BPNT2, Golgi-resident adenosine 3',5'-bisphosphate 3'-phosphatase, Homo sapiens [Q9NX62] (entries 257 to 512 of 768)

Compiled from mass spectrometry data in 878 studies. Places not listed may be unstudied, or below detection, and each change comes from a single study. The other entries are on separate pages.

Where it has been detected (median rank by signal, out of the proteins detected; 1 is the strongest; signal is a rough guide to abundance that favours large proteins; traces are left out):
* A549-hACE2 cells: #2400 of 6700 (1 study)
* A549-hACE2 cells (Homo sapiens with Severe acute respiratory syndrome coronavirus 2): #2400 of 6700 (1 study)
* kidney tubular epithelial cells: #2800 of 9200 (1 study)
* LUHMES cells: #2000 of 4700 (2 studies, 900 to 3200)
* SaOS-2 cells: #2200 of 5400 (2 studies, 750 to 3600)
* HCT116 cells: #2300 of 6100 (22 studies, middle half 2000 to 2800)
* neurons: #2300 of 5800 (1 study)
* SUM159PT cells: #2200 of 5600 (5 studies, 1100 to 3800)
* cardiac endothelial cells: #2700 of 8400 (1 study)
* liver spheroids: #2300 of 5900 (1 study)
* HCCLM3 cells: #2300 of 5800 (1 study)
* double-positive cells: #2300 of 5800 (1 study)
* kidney organoids: #2000 of 4200 (1 study)
* ARPE-19 cells: #2400 of 6600 (2 studies, 2000 to 2900)
* A2780 cells: #2600 of 7300 (3 studies, 1200 to 3500)
* DKFZ-BT66 cells: #2300 of 5700 (1 study)
* lung endothelial cells: #2800 of 8500 (1 study)
* HCC1937 cells: #1900 of 4100 (1 study)
* H1299 cells: #2600 of 7500 (2 studies, 2100 to 3200)
* neural progenitor cells: #2600 of 7300 (3 studies, 1500 to 2900)
* HFFF-TERT fibroblasts: #2500 of 6900 (2 studies, 1900 to 3100)
* iPSC-derived cortical neurons: #2300 of 5500 (2 studies, 2000 to 2500)
* interventricular septum: #2300 of 5400 (1 study)
* MCF-7 cells: #2500 of 6500 (18 studies, middle half 1900 to 2800)
* Huh7 cells (Homo sapiens with MERS coronavirus): #2600 of 6900 (1 study)
* Huh7 xenograft tumor (Homo sapiens with Mus musculus): #2000 of 4400 (1 study)
* RPMI-8226 cells: #2400 of 6200 (2 studies, 2100 to 2700)
* 293T cells (Homo sapiens with Severe acute respiratory syndrome coronavirus 2): #2700 of 7600 (1 study)
* differentiated neural progenitor cells: #2400 of 5900 (1 study)
* A549 cells: #2500 of 6300 (26 studies, middle half 1900 to 2800)
* BT-20 cells: #2400 of 6000 (2 studies, 2300 to 2600)
* Hep3B2.1-7 cells: #2500 of 6600 (1 study)
* iPSC-derived podocytes: #1800 of 3400 (1 study)
* Calu-3 cells: #2700 of 7400 (2 studies, 2500 to 2900)
* BJ-5ta cells: #2500 of 6400 (1 study)
* MOLT-4 cells: #2300 of 5600 (2 studies, 1800 to 2900)
* brain microvascular endothelial cells: #2300 of 5300 (3 studies, 1400 to 2800)
* NCH82 cells: #1600 of 2600 (1 study)
* pancreatic islets: #2200 of 4700 (3 studies, 2000 to 2800)
* HaCaT cells: #2900 of 8400 (3 studies, 2500 to 3600)
* 293T cells: #2800 of 7600 (1 study)
* MDA-MB-468 cells: #2600 of 6700 (3 studies, 1500 to 2900)
* HaCaT cells (Homo sapiens with Human alphaherpesvirus 1): #2600 of 6600 (1 study)
* iPSC-derived astrocytes: #2600 of 6800 (4 studies, 1700 to 4700)
* olfactory mucosa: #1800 of 3300 (1 study)
* T-REx-293 cells: #2700 of 7100 (2 studies)
* skin fibroblasts: #2100 of 4500 (6 studies, 1700 to 5100)
* QH cells: #1900 of 3500 (1 study)
* urothelial tumoroids: #2000 of 3800 (1 study)
* SIG-M5 cells: #2400 of 5800 (1 study)
* KG-1 cells: #2500 of 6000 (1 study)
* monocytes: #1800 of 3000 (1 study)
* Calu-3 cells (Homo sapiens with Severe acute respiratory syndrome coronavirus 2): #2800 of 7400 (4 studies, 2000 to 3100)
* blood platelets: #2000 of 3700 (2 studies, 1800 to 2100)
* jejunal enteroids: #2700 of 6700 (1 study)
* Jurkat cells: #2700 of 6800 (11 studies, middle half 2500 to 3500)
* RD cells (Homo sapiens with Enterovirus A71): #1700 of 2600 (1 study)
* stem cell-derived islets: #2200 of 4700 (1 study)
* lung adenocarcinoma cells: #2800 of 7100 (2 studies, 2200 to 3300)
* tumor: #2600 of 6200 (1 study)
* breast tumor: #2200 of 4600 (3 studies, 1600 to 2600)
* endothelial colony forming cells: #3000 of 8300 (1 study)
* SK-N-SH cells (Homo sapiens with Severe acute respiratory syndrome coronavirus 2): #2200 of 4600 (1 study)
* skin: #2300 of 5000 (4 studies, 1900 to 3600)
* paraganglioma: #1900 of 3500 (1 study)
* aortic valve: #2100 of 3800 (1 study)
* DAOY cells: #2600 of 5900 (2 studies)
* esophagus: #2600 of 5900 (2 studies, 2400 to 2800)
* myocardium: #2600 of 6000 (1 study)
* hepatocytes: #2400 of 5200 (2 studies, 2300 to 2500)
* DKFZ-BT40 cells: #2500 of 5600 (1 study)
* patient-derived glioblastoma cells: #2100 of 4100 (1 study)
* iPSC-derived neurons: #2800 of 6800 (6 studies, 1900 to 4100)
* HEK293 cells: #2800 of 7100 (32 studies, middle half 2200 to 3000)
* left ventricle: #2700 of 6100 (2 studies, 2400 to 2900)
* adrenal medulla: #1700 of 2400 (1 study)
* induced neurons: #3000 of 7600 (3 studies, 2400 to 3200)
* THP-1 cells (Homo sapiens with Semliki Forest virus): #2400 of 4900 (1 study)
* nasal mucosa: #2100 of 4000 (1 study)
* HPNE cells: #2400 of 4900 (1 study)
* pluripotent stem cells: #2600 of 5600 (1 study)
* bronchial epithelial cells (Homo sapiens with Severe acute respiratory syndrome coronavirus 2): #2500 of 5400 (1 study)
* BT40 cells: #2300 of 4600 (1 study)
* KM12 cells: #2500 of 5500 (2 studies, 880 to 4200)
* SNU-387 cells: #2700 of 6300 (2 studies, 2600 to 2800)
* BLM cells: #3000 of 7700 (1 study)
* brainstem: #2200 of 4000 (1 study)
* ECRF24 cells: #2000 of 3300 (1 study)
* left atrium: #2500 of 5300 (1 study)
* keratinocytes: #2100 of 3800 (3 studies, 1800 to 2500)
* SNU-423 cells: #2800 of 6600 (1 study)
* prostate tumor orthograft (Homo sapiens with Mus musculus): #1900 of 3000 (1 study)
* NCI-H1650 cells: #2000 of 3300 (1 study)
* CD4+ CAR-T cells: #2500 of 5100 (1 study)
* NCI-H838 cells: #2000 of 3100 (1 study)
* exocrine pancreas parenchyma: #2700 of 5900 (1 study)
* KG-1a cells: #2700 of 6000 (1 study)
* THP-1 macrophages: #2600 of 5500 (6 studies, 1200 to 3100)
* HPAF-II cells: #2500 of 4900 (1 study)
* synovial membrane: #2900 of 7000 (1 study)
* H4 cells: #2500 of 5100 (1 study)
* Huh7 cells (Homo sapiens with SARS coronavirus): #2800 of 6500 (1 study)
* HMEC-1 cells: #2000 of 3300 (1 study)
* Patu-T cells: #1900 of 2800 (1 study)
* platelets: #2200 of 3800 (2 studies)
* NCI-H929 cells: #3300 of 8500 (1 study)
* Panc-1 cells: #2900 of 6600 (5 studies, 1900 to 3600)
* HCT-15 cells: #2700 of 5900 (2 studies, 2200 to 3300)
* ovarian clear cell carcinoma cells: #2800 of 6100 (1 study)
* MIA PaCa-2 cells: #2800 of 6100 (7 studies, 2100 to 3600)
* OMM2.5 cells: #2100 of 3400 (1 study)
* high-grade glioma: #2400 of 4600 (1 study)
* luminal progenitor cells: #2800 of 5800 (1 study)
* RS4;11 cells: #2800 of 5800 (1 study)
* neuroblastoma cells: #2200 of 3800 (1 study)
* iPSC-derived midbrain dopaminergic neurons: #3000 of 6800 (2 studies, 1800 to 4200)
* THP-1 cells: #2800 of 6100 (10 studies, middle half 1900 to 3400)
* bronchial epithelial cells (Homo sapiens with Severe acute respiratory syndrome-related coronavirus): #2700 of 5400 (1 study)
* iPSC-derived neural cells: #3300 of 8300 (1 study)
* A549-ACE2 cells (Homo sapiens with Severe acute respiratory syndrome-related coronavirus): #2700 of 5700 (1 study)
* AML cells: #2900 of 6300 (2 studies, 2400 to 3400)
* SH-SY5Y cells: #3300 of 8000 (10 studies, middle half 2200 to 3700)
* low-grade serous ovarian cancer cells: #2100 of 3400 (1 study)
* HL-60 cells: #2800 of 5800 (2 studies, 2700 to 2900)
* HEK293T cells: #2900 of 6300 (27 studies, middle half 2300 to 3300)
* SKM-1 cells: #2800 of 6000 (1 study)
* bronchial epithelial cells: #2700 of 5500 (1 study)
* A1847 cells: #2500 of 4400 (1 study)
* intracellular in epithelial cells (Pseudomonas aeruginosa with Homo sapiens): #2400 of 4200 (1 study)
* hepatocyte spheroids: #2200 of 3400 (2 studies, 1900 to 2400)
* myoblasts: #2200 of 3400 (1 study)
* mesenchymal stem cells: #2600 of 4800 (4 studies, 1400 to 4200)
* TIG-3 cells: #3100 of 6700 (1 study)
* kidney: #2800 of 5400 (2 studies, 2300 to 3200)
* lung: #3200 of 7300 (4 studies, 2500 to 3900)
* WPMY-1 cells: #2100 of 3100 (1 study)
* bone marrow mesenchymal stromal cells: #2600 of 4800 (2 studies, 2300 to 2900)
* SW620 cells: #3100 of 6800 (3 studies, 2800 to 3600)
* cultured breast cell line: #3100 of 6900 (1 study)
* Capan-2 cells: #2700 of 4900 (1 study)
* trophectoderm stem cells: #2100 of 3000 (1 study)
* HT-29 cells: #3300 of 7500 (5 studies, 2000 to 4300)
* glioblastoma stem cells: #2200 of 3400 (1 study)
* OCI-AML2 cells: #2800 of 5200 (2 studies, 2400 to 3100)
* myoblasts (Homo sapiens with Zika virus): #2200 of 3300 (1 study)
* brown adipocytes: #2100 of 3100 (1 study)
* NCI-H2030 cells: #2900 of 5600 (2 studies, 2200 to 3500)
* THP-1 macrophages (Homo sapiens with Vaccinia virus): #3200 of 7200 (1 study)
* MEL202 R625G-DEG cells: #3400 of 7900 (1 study)
* Caco-2 cells: #3000 of 6300 (2 studies, 3000 to 3100)
* MCF7 and T47D cells: #3300 of 7400 (1 study)
* organotypic epidermis: #3200 of 6700 (1 study)
* thoracic aorta: #3200 of 6800 (1 study)
* JSQ-3 cells: #2200 of 3300 (1 study)
* ovarian tumor: #3300 of 7300 (3 studies, 2300 to 4100)
* QBI-293 cells: #3200 of 7000 (1 study)
* PL-21 cells: #2900 of 5700 (1 study)
* kidney cortex: #3100 of 6200 (1 study)
* myotubes: #2700 of 4800 (1 study)
* KGN cells: #2500 of 4100 (3 studies, 1700 to 3200)
* pancreas: #3100 of 6200 (3 studies, 2300 to 3600)
* adrenal gland: #2700 of 4900 (2 studies, 2500 to 3000)
* SK-MEL-2 cells: #3200 of 6600 (1 study)
* Ramos cells: #3200 of 6700 (2 studies, 3000 to 3400)
* peripheral blood mononuclear cells: #3200 of 6500 (2 studies, 3100 to 3200)
* right atrium: #2800 of 5200 (2 studies, 2700 to 3000)
* embryonic stem cells: #3500 of 8100 (4 studies, 3200 to 3700)
* MDA-MB-231 cells: #3000 of 5700 (17 studies, middle half 1900 to 3300)
* OCI-AML3 cells: #2800 of 5200 (2 studies, 2700 to 3000)
* SW480 cells: #3300 of 6900 (7 studies, 2600 to 3700)
* breast: #3200 of 6600 (2 studies, 2800 to 3600)
* naive pluripotent stem cells: #2600 of 4300 (1 study)
* colon: #3000 of 5600 (2 studies)
* Caki-1 cells: #2300 of 3400 (1 study)
* foreskin fibroblasts: #3400 of 7200 (1 study)
* HFFF-TERT fibroblasts (Homo sapiens with human cytomegalovirus): #3100 of 5800 (1 study)
* C-28/I2 cells: #2500 of 3800 (1 study)
* honeycomb cyst airway: #2400 of 3500 (1 study)
* HFFF-TERT fibroblasts (Homo sapiens with Human betaherpesvirus 5): #3400 of 7000 (2 studies, 2700 to 4100)
* synovial fibroblasts: #3100 of 6000 (1 study)
* hippocampal graft (Homo sapiens with Mus musculus): #3600 of 7600 (1 study)
* HBEC3-KT cells: #2800 of 4600 (1 study)
* brain organoids (Homo sapiens with Oropouche virus): #3000 of 5200 (1 study)
* Kasumi-1 cells: #3000 of 5200 (2 studies, 2300 to 3700)
* JJN-3 cells: #3800 of 8400 (1 study)
* N/TERT keratinocytes: #2800 of 4700 (1 study)
* LX-2 cells: #3500 of 7300 (2 studies, 3200 to 3800)
* UT-7 cells: #3200 of 5900 (1 study)
* OCI-Ly1 cells: #3700 of 7900 (1 study)
* cortical organoids: #2900 of 4900 (3 studies, 2200 to 3000)
* pleura: #3100 of 5500 (1 study)
* PNT1A cells: #3000 of 5300 (1 study)
* EOL-1 cells: #3200 of 5900 (1 study)
* subcutaneous adipose tissue: #2900 of 4800 (2 studies, 2700 to 3100)
* colorectal cancer organoids: #3300 of 6300 (2 studies, 3100 to 3600)
* iPSC-derived midbrain progenitor cells: #3400 of 6700 (1 study)
* OE33 cells: #3100 of 5500 (1 study)
* melanoma: #3600 of 7400 (2 studies, 2600 to 4600)
* T cells: #2600 of 3700 (1 study)
* ME-1 cells: #3200 of 5800 (1 study)
* PeTa cells: #2500 of 3700 (1 study)
* macrophages: #2600 of 3900 (1 study)
* D283 Med cells: #4100 of 9600 (1 study)
* OCI-AML5 cells: #3200 of 5900 (1 study)
* Caco-2 cells (Homo sapiens with Severe acute respiratory syndrome coronavirus 2): #3100 of 5200 (3 studies, 2700 to 3100)
* liver: #3200 of 5600 (7 studies, 1400 to 4000)
* BE(2)-C cells: #3700 of 7400 (1 study)
* HEK293A cells: #2800 of 4400 (1 study)
* microglia: #3600 of 7200 (1 study)
* diffuse intrinsic pontine glioma cells: #2600 of 3800 (1 study)
* perirhinal cortex: #3000 of 4900 (1 study)
* MM6 cells: #3300 of 5900 (1 study)
* H441 cells: #3800 of 7700 (2 studies, 2700 to 4800)
* MKL-1 cells (Homo sapiens with Merkel cell polyomavirus): #2700 of 3900 (1 study)
* stem cell-derived cardiomyocyte aggregates: #2700 of 4000 (1 study)
* endothelial cells: #2800 of 4300 (1 study)
* ERα-CALUX cells: #3000 of 4700 (1 study)
* PLB-985 cells: #3300 of 5900 (1 study)
* WaGa cells (Homo sapiens with Merkel cell polyomavirus): #2800 of 4200 (1 study)
* LS1034 cells: #3900 of 7900 (1 study)
* SET-2 cells: #3400 of 5900 (1 study)
* urinary bladder: #3000 of 4600 (1 study)
* ML-2 cells: #3400 of 5800 (1 study)
* skull: #3200 of 5100 (1 study)
* K029A cells: #3600 of 6600 (1 study)
* telencephalic organoids: #3400 of 5900 (1 study)
* NCI-H292 cells: #3400 of 6000 (1 study)
* LNCaP AI cells: #3700 of 6700 (1 study)
* ovarian carcinoma: #3000 of 4400 (1 study)
* MM.1S cells: #3600 of 6400 (4 studies, 2700 to 3800)
* skull bone marrow: #3000 of 4300 (1 study)
* MAST109 cells: #4200 of 8700 (1 study)
* induced pluripotent stem cells: #4000 of 7800 (11 studies, middle half 3200 to 4100)
* cerebral organoids: #3800 of 7200 (4 studies, 2300 to 4200)
* NB4 cells: #3500 of 6000 (1 study)
* A549 cells (Homo sapiens with Influenza B virus): #3300 of 5300 (1 study)
* KBM-7 cells: #3900 of 7500 (1 study)
* U937 cells: #3600 of 6100 (4 studies, 2500 to 4000)
* KCNR cells: #4300 of 8700 (1 study)
* heart: #3000 of 4400 (1 study)
* TEX cells: #3800 of 6800 (1 study)
* K562 cells: #3900 of 7100 (13 studies, middle half 3200 to 4100)
* SK-N-BE(2) cells: #3700 of 6600 (2 studies, 3700 to 3800)
* cerebral cortex: #3500 of 5600 (3 studies, 1600 to 3600)
* PC-3 cells: #3900 of 7200 (6 studies, 1900 to 5700)
* iPSC-derived retinal pigment epithelium: #4000 of 7600 (1 study)
* skin organoid epidermis: #3900 of 7100 (1 study)
* peripheral blood AML blasts: #3400 of 5500 (1 study)
* LGG275 astrocytoma cells: #3400 of 5300 (1 study)
* coronary artery endothelial cells: #3200 of 4800 (1 study)
* LM3 cells: #3400 of 5300 (1 study)
* HEL92.1.7 cells: #3600 of 5800 (1 study)
* kidney tubulointerstitium: #3900 of 6800 (1 study)
* brain: #3800 of 6300 (1 study)
* Mast97 cells: #4500 of 8700 (1 study)
* cervical squamous cell carcinoma cells: #3800 of 6300 (1 study)